# Caenorhabditis elegans B0001.4, Probable uridine-cytidine kinase [Q17413]

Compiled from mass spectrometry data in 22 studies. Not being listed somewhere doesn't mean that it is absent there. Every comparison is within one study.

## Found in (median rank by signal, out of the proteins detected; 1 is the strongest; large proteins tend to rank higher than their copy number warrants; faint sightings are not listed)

- embryo	no. 1000 of 1900 (1 study)
- whole animal	no. 1700 of 5000 (3 studies, 1600 to 1900)
- gonad	no. 1200 of 2500 (1 study)
- adult worm	no. 1200 of 2100 (1 study)
- dauer larva	no. 1600 of 3100 (1 study)
- whole organism	no. 2000 of 4100 (6 studies, 1300 to 2700)
- whole body	no. 2200 of 5200 (6 studies, 1500 to 3200)
- L4 larva	no. 2600 of 6000 (1 study)
- larva	no. 2200 of 3300 (1 study)
- young adult	no. 3200 of 5200 (2 studies, 2800 to 3700)

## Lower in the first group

- soluble fraction of lysate from non-synchronized hsp-17 deletion Caenorhabditis elegans heated at 37 °C | added Sip1 vs no added chaperone | 1.6x (n=4)

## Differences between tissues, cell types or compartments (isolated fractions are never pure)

- Caenorhabditis elegans | gonad vs intestine, single-worm tissue | 11x higher (n=6)
- Caenorhabditis elegans | gonad vs intestine, tissue pooled from five worms | 7.5x higher (n=4)